# Zea mays ZEAMMB73_Zm00001d041119 Heat shock 70 kDa protein 6 chloroplastic

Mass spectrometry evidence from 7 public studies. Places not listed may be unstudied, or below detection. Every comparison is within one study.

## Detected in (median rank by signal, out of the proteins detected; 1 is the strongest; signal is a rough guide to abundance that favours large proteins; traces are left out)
- leaf: #280 of 1600 (2 studies, 120 to 440)
- root: #1300 of 2200 (3 studies, 220 to 1400)

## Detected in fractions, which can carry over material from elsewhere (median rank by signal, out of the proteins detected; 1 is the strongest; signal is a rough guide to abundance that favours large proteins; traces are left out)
- leaf, depleted of abundant proteins: #31 of 2100 (1 study)
- root, soluble fraction: #320 of 1100 (1 study)

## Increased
- water stress vs well-watered [leaves of drought-sensitive popcorn inbred line L61 (Zea mays var. everta)]: 1.8-fold (n=3)

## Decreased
- PEG osmotic stress vs control in tolerant line [leaves of popcorn maize seedlings of the osmotic-tolerant inbred line 1824-2]: 1.9-fold (n=3)
- PEG osmotic stress vs control in sensitive line [leaves of popcorn maize seedlings of the osmotic-sensitive inbred line 1877-3]: 3.2-fold (n=3)